## Med25, Mediator of RNA polymerase II transcription subunit 25, Mus musculus

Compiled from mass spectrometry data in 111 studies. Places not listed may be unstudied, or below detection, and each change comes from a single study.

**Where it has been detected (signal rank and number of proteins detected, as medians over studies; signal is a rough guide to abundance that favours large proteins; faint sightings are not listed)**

• CGR8 cells | #1300 of 6000 (1 study)
• pluripotent stem cells | #1500 of 7000 (1 study)
• intestinal crypts | #1900 of 4100 (1 study)
• NIH-3T3 cells | #2500 of 6800 (1 study)
• B16-F10 cells | #2700 of 7400 (1 study)
• retinal progenitor cells | #2100 of 4700 (1 study)
• BMA3.1A7 cells | #2500 of 5500 (1 study)
• RAW264.7 cells | #2700 of 6200 (1 study)
• blastocyst | #2600 of 5200 (2 studies, 1800 to 3300)
• spinal cord stem cell cultures | #2600 of 4900 (1 study)
• embryonic cerebral cortex | #3000 of 6200 (2 studies, 2600 to 3400)
• MIN6 cells | #3500 of 8300 (1 study)
• J774A.1 cells | #3000 of 5900 (1 study)
• muscle stem cells | #3300 of 6900 (1 study)
• immortalized bone marrow-derived macrophages | #3100 of 5700 (2 studies, 2800 to 3500)
• embryonic stem cells | #3000 of 5100 (18 studies, middle half 2500 to 3200)
• γδT17 cells | #3300 of 6100 (1 study)
• N9 microglia | #3400 of 6300 (1 study)
• T cells | #3800 of 7400 (1 study)
• late 1-cell embryo | #3200 of 5200 (2 studies, 2900 to 3500)
• mIMCD3 cells | #3300 of 5400 (1 study)
• CD8+ T cells | #3700 of 6800 (6 studies, 2700 to 5300)
• testis | #4200 of 8600 (3 studies, 3000 to 5300)
• cortical neurons | #3200 of 4900 (1 study)
• pancreatic cancer cells | #3800 of 7100 (1 study)
• CD4+ T cells | #3800 of 7100 (5 studies, 3400 to 4700)
• blood progenitor cells | #4200 of 8300 (1 study)
• AML cells | #3500 of 5600 (1 study)
• gastruloids | #3300 of 5000 (1 study)
• NSC-34 cells | #3700 of 6300 (1 study)
• pancreatic islets | #4300 of 8400 (3 studies, 3900 to 4900)
• IMG microglial cells | #4100 of 7700 (2 studies, 3700 to 4500)
• round spermatids | #3400 of 5200 (1 study)
• retina | #3900 of 6500 (4 studies, 3000 to 5200)
• embryo head | #4100 of 7400 (1 study)
• head | #3700 of 5800 (1 study)
• embryo | #3700 of 5700 (1 study)
• spermatocytes | #4100 of 7000 (1 study)
• MutuDC cells | #3900 of 6400 (1 study)
• ovary | #4400 of 7900 (1 study)
• embryonic fibroblasts | #4200 of 6900 (10 studies, middle half 3700 to 4300)
• hepatoma cells | #4800 of 8600 (1 study)
• bone marrow-derived macrophages | #4200 of 6600 (2 studies, 2900 to 5500)
• spermatogonia | #4500 of 7300 (1 study)
• activated B cells | #4600 of 7800 (2 studies, 4600 to 4700)
• cortical astrocytes | #4200 of 6500 (1 study)
• thymus | #4700 of 7900 (2 studies, 3900 to 5500)
• somites | #4600 of 7500 (1 study)
• anterior presomitic mesoderm | #4700 of 7500 (1 study)
• kidney | #4500 of 7000 (2 studies, 3900 to 5200)
• microglia | #4200 of 6000 (3 studies, 1400 to 5000)
• bone marrow inflammatory monocytes | #4500 of 6700 (1 study)
• stomach | #4800 of 7700 (1 study)
• cytotoxic T cells | #4500 of 6400 (2 studies, 4200 to 4700)
• spleen | #5100 of 8300 (3 studies, 4700 to 5400)
• intestinal epithelial cells | #4800 of 7300 (1 study)
• primary neurons | #5400 of 9200 (1 study)
• posterior presomitic mesoderm | #4900 of 7400 (1 study)
• colon epithelial cells | #4900 of 7300 (2 studies, 4500 to 5200)
• hippocampus | #5300 of 8400 (1 study)
• brain endothelial cells | #5000 of 7200 (1 study)
• hippocampal neurons | #5400 of 8000 (1 study)
• intestine | #5500 of 8000 (1 study)
• lung | #5900 of 9100 (2 studies, 5300 to 6500)
• BV-2 cells | #5600 of 8100 (1 study)

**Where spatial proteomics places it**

• nucleus, including nuclear pore complex | cortical neurons
• nucleus | liver

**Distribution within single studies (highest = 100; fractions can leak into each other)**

• fractions of neural stem cells: nucleus 100, whole 66, cytosol 47

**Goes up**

• B cells purified from lymph nodes of adult C57BL/6 mice | anti-CD40 + IL-4 (40 h) vs naive | 1.8-fold (n=3)
• B cells purified from lymph nodes of adult C57BL/6 mice | anti-IgM + IL-4 (40 h) vs naive | 1.7-fold (n=3)
• primary CD4+ T cells from mice transduced with an empty vector | CD3/CD28 activation for 48 h vs non-stimulated, empty vector | 1.6-fold (n=4)
• mouse embryonic stem cells (E14TG2a) differentiated towards epiblast-like cells | 72 h of epiblast-like cell induction vs untreated | 1.6-fold (n=4)
• mouse oocytes and preimplantation embryos | late 1-cell embryo vs MII oocyte | 1.9-fold (n=3)
• sorted male germ cells from mouse testis | round spermatids vs late diplotene spermatocytes | 2.4-fold (n=3)
• sciatic nerve of 4-week-old male mice | spared nerve injury vs sham surgery, 14 days after | 2-fold (n=6)

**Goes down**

• single pre-implantation mouse embryos | mTOR inhibitor (2 days) vs normal E4.5 | 1.7-fold (n=5)
• cytoplasmic fraction of bone marrow cells from INR leukemic mice co-cultured with bone marrow endothelial cells | Compound 27 Elovl1 inhibitor (5 days) vs vehicle | 1.7-fold (n=3)
• membrane fraction of bone marrow cells from INR leukemic mice co-cultured with bone marrow endothelial cells | Compound 27 Elovl1 inhibitor (7 days) vs vehicle | 2-fold (n=3)
• liver of mice | high-fat diet vs low-fat diet | 2.5-fold (n=5)
• oocytes isolated from mouse ovaries | postnatal day 15 vs day 10 | 2-fold (n=6)
• sorted male germ cells from mouse testis | zygotene vs leptotene spermatocytes | 1.7-fold (n=3)
• sorted male germ cells from mouse testis | early diplotene vs late pachytene spermatocytes | 2.8-fold (n=3)

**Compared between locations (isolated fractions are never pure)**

• mouse neural stem cells | nucleus vs cytosol | 1.8-fold higher (n=4)